== dnaK (Chaperone protein DnaK) in Streptococcus pneumoniae ==

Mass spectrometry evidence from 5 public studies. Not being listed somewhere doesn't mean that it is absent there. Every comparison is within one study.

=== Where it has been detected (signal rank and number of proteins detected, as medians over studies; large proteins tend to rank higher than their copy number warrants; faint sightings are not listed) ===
- cultured cells — no. 14 of 1000 (3 studies, 6 to 36)

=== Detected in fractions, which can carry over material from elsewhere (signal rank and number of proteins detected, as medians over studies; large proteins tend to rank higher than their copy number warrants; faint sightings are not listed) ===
- cultured cells, cell surface — no. 18 of 150 (1 study)
- cultured cells, extracellular vesicles — no. 100 of 660 (1 study)

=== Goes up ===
- cultures of Streptococcus pneumoniae strain 4559; RPMI with glucose vs serum: 1.8x (n=6)
- cultures of Streptococcus pneumoniae strain 4559; RPMI with galactose vs serum: 1.6x (n=6)
- cultures of Streptococcus pneumoniae strain 947; RPMI with galactose vs serum: 1.6x (n=6)